Foxo4, Forkhead box protein O4, Mus musculus

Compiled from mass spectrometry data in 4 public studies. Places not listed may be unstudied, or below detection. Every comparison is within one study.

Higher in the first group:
  cultured primary mouse mast cells; IL-4 vs untreated: 2.1x (n=4)
  cultured primary mouse mast cells; IgE and IL-4 vs untreated: 2.2x (n=4)

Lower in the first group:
  splenic follicular B cells from mice, sorted and activated in culture with anti-IgM and IL-4 for 24 h; Myc knockout vs control: quantified only in Control (n=3)
  cultured primary mouse mast cells; IgE and IL-33 vs untreated: 2.1x (n=4)
  allograft tumors of mouse melanoma cells grown in C57BL/6 mice; Ndufs4 knockout vs non-targeting control: 2.7x (n=4)

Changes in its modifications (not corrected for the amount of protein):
  S230 phosphorylation (Q9WVH3): mouse 3T3-L1 adipocytes differentiated in culture; dexamethasone vs untreated, both insulin-stimulated: 2x higher (n=4)
  S230 phosphorylation (Q9WVH3): mouse 3T3-L1 adipocytes differentiated in culture; dexamethasone vs untreated, both unstimulated: 2.5x higher (n=4)